## Rattus norvegicus Cdc42bpg (non-specific serine/threonine protein kinase)

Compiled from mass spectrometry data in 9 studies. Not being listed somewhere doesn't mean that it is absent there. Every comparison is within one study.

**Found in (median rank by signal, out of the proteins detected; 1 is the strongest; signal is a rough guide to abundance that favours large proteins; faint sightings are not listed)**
INS-1 cells	no. 1700 of 5000 (1 study)
lung	no. 2400 of 7600 (2 studies, 2100 to 2700)
INS-1E cells	no. 3200 of 10000 (1 study)
kidney	no. 3700 of 7600 (2 studies, 3000 to 4400)
neurointermediate lobe of pituitary	no. 5100 of 7800 (1 study)

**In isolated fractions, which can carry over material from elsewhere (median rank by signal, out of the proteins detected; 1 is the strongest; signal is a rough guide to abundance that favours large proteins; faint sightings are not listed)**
INS-1E cells, cytoplasm	no. 1500 of 6800 (1 study)

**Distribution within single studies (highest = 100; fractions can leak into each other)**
fractions of INS-1E cells: cytoplasm 100, whole 31, nucleus 13, membranes 8

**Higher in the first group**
Tbx18 transduction vs GFP transduction [neonatal rat ventricular myocytes in culture]: 1.6× (n=5)

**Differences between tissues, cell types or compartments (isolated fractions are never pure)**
cytoplasm vs total lysate [Rattus norvegicus INS-1E cells]: 2.2× higher (n=3)
membrane fraction vs total lysate [Rattus norvegicus INS-1E cells]: 4.9× lower (n=3)
nucleus vs total lysate [Rattus norvegicus INS-1E cells]: 2.5× lower (n=3)
lung vs kidney [Rattus norvegicus]: 2.1× higher (n=4)

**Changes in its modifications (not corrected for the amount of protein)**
S481 phosphorylation (D3Z837): cyclosporine A (3 days) vs saline vehicle [kidney of Wistar rats]: 1.4× higher (n=4)